Title: Sus scrofa F1STC3 (Ig-like domain-containing protein)

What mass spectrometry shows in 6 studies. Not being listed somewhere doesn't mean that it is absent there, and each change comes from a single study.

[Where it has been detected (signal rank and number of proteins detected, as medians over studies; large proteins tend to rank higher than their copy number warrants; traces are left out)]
blood serum [no. 95 of 320 (1 study)]
cerebrospinal fluid [no. 180 of 740 (1 study)]
lung [no. 440 of 920 (1 study)]
lung [no. 1200 of 6100 (1 study)]
pancreas [no. 1900 of 6000 (1 study)]

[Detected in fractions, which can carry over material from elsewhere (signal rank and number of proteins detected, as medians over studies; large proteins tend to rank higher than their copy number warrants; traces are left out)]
blood plasma, depleted of abundant proteins [no. 180 of 1100 (1 study)]